Title: Rhodotorula toruloides RHTO_00609 (Ubiquitin-like domain-containing protein) [M7X753]

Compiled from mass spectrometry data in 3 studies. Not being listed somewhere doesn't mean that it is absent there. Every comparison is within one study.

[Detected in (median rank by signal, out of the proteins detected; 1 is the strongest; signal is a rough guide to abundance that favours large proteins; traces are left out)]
cultured cells — #1000 of 2800 (3 studies, 640 to 1600)

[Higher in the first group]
120 h stationary phase vs 48 h exponential phase — Rhodotorula toruloides cells grown on xylose in batch bioreactors — 3.1× (n=3)
168 h late stationary phase vs 48 h exponential phase — Rhodotorula toruloides cells grown on xylose in batch bioreactors — 3.9× (n=3)